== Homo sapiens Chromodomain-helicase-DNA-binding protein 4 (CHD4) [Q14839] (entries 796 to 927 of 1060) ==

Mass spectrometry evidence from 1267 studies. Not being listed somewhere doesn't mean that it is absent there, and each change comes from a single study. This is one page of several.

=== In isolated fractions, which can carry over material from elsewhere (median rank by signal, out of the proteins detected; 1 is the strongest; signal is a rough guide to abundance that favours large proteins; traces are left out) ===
- Huh7 cells, cytoplasm: rank 890 of 5700 (1 study)
- brain microvessels, microvessels: rank 480 of 1600 (1 study)
- KM12L4a cells, culture medium: rank 630 of 2700 (1 study)
- ASC52telo cells, extracellular vesicles: rank 740 of 3700 (1 study)
- MEG-01 cells, secretome: rank 600 of 2300 (1 study)
- NCI-H358 tumoroids, extracellular matrix extract: rank 620 of 2500 (1 study)
- Jurkat cells, extracellular vesicles: rank 850 of 4600 (1 study)
- SH-SY5Y cells, cell surface: rank 630 of 2300 (1 study)
- T128 cells, cell surface: rank 700 of 2800 (1 study)
- MCF-7 cells, extracellular vesicles: rank 630 of 2100 (3 studies, 220 to 720)
- KG-1a cells, SMA-resistant membranes: rank 710 of 2700 (1 study)
- HD-MB03 cells, nucleus: rank 640 of 2200 (1 study)
- iPSC-derived motor neurons, synaptosomes: rank 820 of 3300 (1 study)
- fibroblasts, organelles: rank 1200 of 6700 (1 study)
- Caco-2 cells, membranes: rank 740 of 2600 (1 study)
- NCI-H358 cells in decellularized lung scaffold, extracellular matrix extract (Homo sapiens with Rattus norvegicus): rank 820 of 3000 (1 study)
- NCCIT cells, membranes: rank 890 of 3400 (1 study)
- LS1034 cells, culture medium: rank 1200 of 5700 (1 study)
- iPSC-derived cardiac fibroblast matrix, decellularized extracellular matrix: rank 1200 of 5700 (1 study)
- MM.1S cells, cell surface: rank 830 of 2900 (1 study)
- HEK293 cells, soluble fraction: rank 1000 of 4300 (1 study)
- HEK293 cells, mitochondria: rank 1200 of 5700 (2 studies, 1000 to 1400)
- pancreatic cancer cell lines, culture medium: rank 1000 of 4100 (1 study)
- lung cancer cell lines, culture medium: rank 1100 of 4100 (1 study)
- virions (Zaire ebolavirus with Homo sapiens): rank 990 of 3300 (1 study)
- colorectal cancer cell lines, culture medium: rank 1100 of 4100 (1 study)
- fibroblasts, organelles (Homo sapiens with Murine respirovirus): rank 1400 of 6700 (1 study)
- rhabdomyosarcoma cells, membranes: rank 1300 of 4500 (1 study)
- LAPC-4 cells, extracellular vesicles: rank 1500 of 5600 (1 study)
- HEK293F cells, cytoplasm: rank 1600 of 5700 (1 study)
- IMR-90 cells, insoluble fraction: rank 2000 of 7300 (1 study)
- engineered vascular tissue, soluble extract: rank 2200 of 8100 (1 study)

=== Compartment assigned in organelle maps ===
- nucleus: NCI-H1568 cells, NCI-H2009 cells, NCI-H727 cells, MRC-5 cells, U2OS cells, HEK293 cells, SGBS preadipocytes, iNeurons, HCT116 cells
- chromatin: U2OS cells, THP-1 cells, CFBE41o- cells, A549 cells

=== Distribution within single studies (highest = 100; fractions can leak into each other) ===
- induced pluripotent stem cells 100, neural progenitor cells 83, cortical neurons 37
- embryoid bodies 100, induced pluripotent stem cells 84, foreskin fibroblasts 50
- THP-1 cells 100, RS4;11 cells 99, Kasumi-1 cells 99, NB4 cells 94, down to SKM-1 cells 50
- A375 cells 100, SK-MEL-1 cells 64, SH-4 cells 63, RPMI-7951 cells 62, down to G-361 cells 44
- 2102Ep cells 100, embryonic stem cells 97, foreskin fibroblasts 9
- SK-BR-3 cells membranes 100, PNT2 cells membranes 60, Caco-2 cells membranes 23
- induced pluripotent stem cells 100, iPSC-derived endothelial cells 24, HUVEC 18
- fractions of trophectoderm stem cells: whole 100, nanovesicles 42
- stromal vascular fraction 100, white adipose tissue 56, adipocytes 29
- PH5CH hepatocytes 100, Hep3B cells 93, Huh7 cells 87, SNU-182 cells 75, down to PLC/PRF/5 cells 43
- PH5CH cells 100, Hep3B cells 93, Huh7 cells 87, PH5CH-LTm cells 82, down to PLC/PRF/5 cells 43
- GIN8 cells 100, GIN31 cells 84, GIN28 cells 55, astrocytes 40
- A2780 cells 100, OVSAHO cells 94, NIH:OVCAR-3 cells 92, IGROV1 cells 92, down to JHOC-5 cells 47
- fractions of neural stem cells: nucleus 100, whole 21, cytosol 7
- fractions of MDA-MB-231 cells: small extracellular vesicles 100, large extracellular vesicles 61, blebbisomes 37, motile vesicles 16

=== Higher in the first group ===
- primary colorectal cancer tumour vs normal colon tissue — formalin-fixed paraffin-embedded tissue from colorectal cancer patients — 1.7× (n=16)
- neoplastic parenchyma vs histologically healthy acinar parenchyma — microdissected parenchymal regions of pancreas from pancreatic ductal adenocarcinoma patients — 1.5× (n=9)
- invasive carcinoma vs FOXJ1-negative epithelium — laser-microdissected epithelial cells from human fallopian tube lesions and high-grade serous carcinoma — 1.7× (n=6)
- heat shock vs control — crude chromatin fraction of human HEK293 cells — 1.5× (n=3)
- HNF4A DNA-binding domain deletion vs wild type, at day 16 — immature hepatocytes (day 16 of differentiation) derived from human embryonic stem cells — 1.8× (n=4)
- 100 µM trigonelline (24 h) vs untreated — human HepG2 cells — 1.9× (n=3)
- iPSC 201B7 vs parental dermal fibroblasts — human induced pluripotent stem cells 201B7 vs human dermal fibroblasts HDF1388 in culture — 4× (n=3)
- JC polyomavirus infection (day 14) vs mock infection — small extracellular vesicles from the supernatant of human iPSC-derived astrocytes — 16× (n=4)
- JC polyomavirus infection (day 21) vs mock infection — small extracellular vesicles from the supernatant of human iPSC-derived astrocytes — 23× (n=4)
- day 4 of differentiation vs day 0 iPSCs — human Ff-I01 iPSCs differentiated into hepatocyte-like cells in 2D culture — 1.5× (n=2)
- day 7 of differentiation vs day 0 iPSCs — human Ff-I01 iPSCs differentiated into hepatocyte-like cells in 2D culture — 2× (n=3)
- day 9 of differentiation vs day 0 iPSCs — human Ff-I01 iPSCs differentiated into hepatocyte-like cells in 2D culture — 1.7× (n=3)
- day 11 of differentiation vs day 0 iPSCs — human Ff-I01 iPSCs differentiated into hepatocyte-like cells in 2D culture — 1.5× (n=3)
- hepatocellular carcinoma tumor vs adjacent non-tumor tissue — liver tissue from patients with hepatocellular carcinoma — 2.9× (n=124)
- lymphocyte-rich hepatocellular carcinoma vs adjacent normal tissue — formalin-fixed paraffin-embedded liver tissue from patients with hepatocellular carcinoma — 1.9× (n=13)
- ruxolitinib vs untreated, both in hypoxia (1% O2) — mitochondria isolated from human MCF-7 cells — 2.4×
- wild-type COX4I1 cDNA vs empty vector — mitochondria isolated from COX4I1-knockout human MOLM-13 leukemia cells — 1.4× (n=3)
- acinar cell carcinoma vs normal — formalin-fixed paraffin-embedded pancreas tissue from people — 3.1× (n=9)
- pancreatoblastoma vs normal — formalin-fixed paraffin-embedded pancreas tissue from people — 5.5× (n=9)
- pancreatic ductal adenocarcinoma vs normal — formalin-fixed paraffin-embedded pancreas tissue from people — 2.4× (n=9)
- TNF plus cycloheximide (24 h) vs before treatment — culture supernatant of human THP-1 cells — 2.3× (n=4)
- TNF plus Smac mimetic plus IDN-6556 (3 h) vs untreated — culture supernatant of human U937 cells — 2.2× (n=4)
- TNF plus Smac mimetic (7 h) vs untreated — culture supernatant of human U937 cells — 2.6× (n=4)
- TNF plus Smac mimetic plus IDN-6556 (7 h) vs untreated — culture supernatant of human U937 cells — 4.1× (n=4)

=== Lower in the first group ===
- 6 Gy irradiation (48 h) vs untreated, in PBRM1 knockout cells — human 1BR3-hTERT immortalized fibroblasts — 1.4× (n=2)
- 22Rv1 prostate cancer cells vs benign RWPE-1 cells, both in MEM — human 22Rv1 prostate cancer cells vs human RWPE-1 benign prostate epithelial cells — 1.7× (n=3)
- bleomycin (60 ug/mL, 72 h) vs DMSO control — human A549 lung adenocarcinoma cells — 1.6× (n=5)
- 4 Gy ionizing radiation vs unirradiated, both control siRNA — human A549 lung carcinoma cells — 1.7× (n=3)
- paraquat (100 µM, 24 h) vs untreated — primary human brain microvascular endothelial cells — 3.1× (n=3)
- 7 h after BCR stimulation vs before stimulation — primary chronic lymphocytic leukemia B cells from peripheral blood of patients, cultured ex vivo — quantified only in Unstimulated (n=6)
- differentiated cells vs stem cells — differentiated epithelial cells of human colon organoids grown in vitro vs stem cells of human colon organoids grown in vitro — 1.5× (n=3)
- neurons vs neural progenitor cells — cortical neurons differentiated from human induced pluripotent stem cells vs neural progenitor cells differentiated from human induced pluripotent stem cells — 2.3× (n=6)
- cortical organoids (IDMA medium) vs undifferentiated iPSCs — 10-week cortical organoids differentiated from human induced pluripotent stem cells vs human induced pluripotent stem cells (UCLiOO017-A-1 line) — 3× (n=3)
- cortical organoids (BrainPhys medium) vs undifferentiated iPSCs — 10-week cortical organoids differentiated from human induced pluripotent stem cells vs human induced pluripotent stem cells (UCLiOO017-A-1 line) — 6.5× (n=3)
- 60 days of differentiation vs undifferentiated stem cells — human neocortex-derived neuroepithelial stem cell cultures — 1.6× (n=3)
- 90 days of differentiation vs undifferentiated stem cells — human neocortex-derived neuroepithelial stem cell cultures — 1.6× (n=3)
- menadione vs untreated — human DU145 prostate cancer cells — 1.6× (n=4)
- doxycycline-induced EWSR1-FLI1 knockdown vs untreated — human EW-7 Ewing sarcoma cells with doxycycline-inducible EWSR1-FLI1 shRNA — 1.9× (n=3)
- hydrocortisone (2.75 µM, 48 h) vs vehicle — human H1944 lung adenocarcinoma cells grown after hormone deprivation — 1.7× (n=3)
- cysteine-free medium vs complete medium (24 h) — human HEK293T cells — 1.6× (n=4)
- LYSET knockout vs wild type — lysosomes purified from human HEK293T cells — 2.3× (n=3)
- day 12 of hepatogenic differentiation vs day 0 undifferentiated — human induced pluripotent stem cells undergoing hepatogenic differentiation — 3.6× (n=4)
- day 12 of HC3X differentiation vs day 0 undifferentiated — human induced pluripotent stem cells undergoing hepatogenic differentiation — 7.5× (n=4)
- ionizing radiation-induced senescence vs proliferating cells — human hTERT RPE-1 retinal pigment epithelial cells — 3.1× (n=4)
- Zika virus infection vs mock, in empty-vector control cells — human Huh7.5 hepatoma cells transduced with lentivirus — 1.7× (n=4)
- dengue virus 2 infection vs mock, in empty-vector control cells — human Huh7.5 hepatoma cells transduced with lentivirus — 1.7× (n=5)
- day 7 vs day 0 of differentiation — human imBMEP-A immortalized bone marrow erythroid progenitor cells — 7.3× (n=8)
- replicative senescent vs proliferative — NP-40-insoluble fraction of human IMR90 lung fibroblasts — 1.7× (n=4)
- replicative senescent vs proliferative, both ATP-supplemented — NP-40-insoluble fraction of human IMR90 lung fibroblasts — 1.6× (n=4)
- Inflachromene (5 days) vs untreated — proliferative early-passage human IMR90 lung fibroblasts — 2.1× (n=3)
- serum starvation (0.01% FBS, 1 day) vs complete medium — proliferative early-passage human IMR90 lung fibroblasts — 1.7× (n=3)
- replicative senescence vs proliferative cells — human IMR90 lung fibroblasts — 1.6× (n=4)
- induced hepatocytes vs iPSCs, both control — induced hepatocytes differentiated from human iPSCs in culture vs human induced pluripotent stem cells — 2.2× (n=5)
- day 2 vs day 0 of neuronal differentiation — H9 human embryonic stem cells differentiating into induced neurons by NGN2 induction — 1.4× (n=2)
- day 4 vs day 0 of neuronal differentiation — H9 human embryonic stem cells differentiating into induced neurons by NGN2 induction — 1.3× (n=2)
- day 6 vs day 0 of neuronal differentiation — H9 human embryonic stem cells differentiating into induced neurons by NGN2 induction — 1.3× (n=2)
- day 8 vs day 0 of neuronal differentiation — H9 human embryonic stem cells differentiating into induced neurons by NGN2 induction — 1.5× (n=2); this study has 2 more such comparisons
- day 40 neurons vs undifferentiated iPSCs — human iPSC-derived NGN2-induced glial-free excitatory neurons (igNeurons) differentiated from iPSCs — 3.3× (n=3)
- day 60 vs day 5 of maturation, wild type — human iPSC-derived cardiomyocytes — 4.2× (n=3)
- day 60 vs day 5 of maturation, cTnC D65A mutant — human iPSC-derived cardiomyocytes — 3.7× (n=3)
- iPSC-derived endothelial cells (day 21) vs undifferentiated iPSCs — human iPSC-derived endothelial cells vs human induced pluripotent stem cells — 3.7× (n=3)
- IFNγ plus LPS vs IL-4 (48 h) — macrophages differentiated from human induced pluripotent stem cells — 1.7× (n=3)
- day 10 of neuronal differentiation vs undifferentiated iPSCs — human KOLF2.1J iPSCs differentiated into neurons in culture — 1.7× (n=5)
- day 14 of neuronal differentiation vs undifferentiated iPSCs — human KOLF2.1J iPSCs differentiated into neurons in culture — 2.3× (n=5)
- day 21 of neuronal differentiation vs undifferentiated iPSCs — human KOLF2.1J iPSCs differentiated into neurons in culture — 2.1× (n=5)
- day 28 of neuronal differentiation vs undifferentiated iPSCs — human KOLF2.1J iPSCs differentiated into neurons in culture — 2.6× (n=5)
- day 17 of differentiation vs day 0 iPSCs — human Ff-I01 iPSCs differentiated into hepatocyte-like cells in 2D culture — 1.5× (n=2)
- day 21 of differentiation vs day 0 iPSCs — human Ff-I01 iPSCs differentiated into hepatocyte-like cells in 2D culture — 1.7× (n=3)
- apical-out suspension culture vs Matrigel culture, both in differentiation medium for 6 days — human jejunal enteroids derived from adult stem cells — 2.5× (n=4)
- heat shock (0 h recovery) vs mock shock — NP-40-soluble proteins of human K562 cells — 1.8× (n=3)
- heat shock (1 h recovery) vs mock shock — NP-40-soluble proteins of human K562 cells — 1.6× (n=3)
- heat shock (2 h recovery) vs mock shock — NP-40-soluble proteins of human K562 cells — 1.5× (n=3)
- heat shock (3 h recovery) vs mock shock — NP-40-soluble proteins of human K562 cells — 1.6× (n=3)
- MYLIP knockdown vs non-targeting control — lysosomes isolated by Lyso-IP from human K562 CRISPRi cells (total lysosomal extract) — 1.5× (n=3)
- ATP6V1E1 knockdown vs non-targeting control — lysosomes isolated by Lyso-IP from human K562 CRISPRi cells (total lysosomal extract) — 2.3× (n=3)
- LNCaP prostate cancer cells vs benign RWPE-1 cells, both in MEM — human LNCaP prostate cancer cells vs human RWPE-1 benign prostate epithelial cells — 1.6× (n=3)
- 10 nM R1881 vs ethanol vehicle — human LNCaP cells grown in charcoal-stripped serum medium — 1.6× (n=3)
- long-term estrogen-deprived (LTED) vs parental, both serum-starved and unstimulated — human MCF7 breast cancer cells — 1.6× (n=3)
- palbociclib (7 days) vs DMSO, in serum-containing medium — human MDA-MB-231 breast cancer cells — 2.2× (n=2)
- palbociclib (7 days) vs DMSO, serum-free medium for the last 24 h — human MDA-MB-231 breast cancer cells — 2.1× (n=3)
- TR-57 (150 nM, 48 h) vs DMSO vehicle — human MDA-MB-231 triple-negative breast cancer cells — 1.6× (n=11)
- PMA vs untreated — human MO3.13 oligodendroglial cell line — 1.7× (n=3)
- baicalein vs control, both stimulated with TGF-β1 — human MRC-5 lung fibroblast cells — 1.6× (n=3)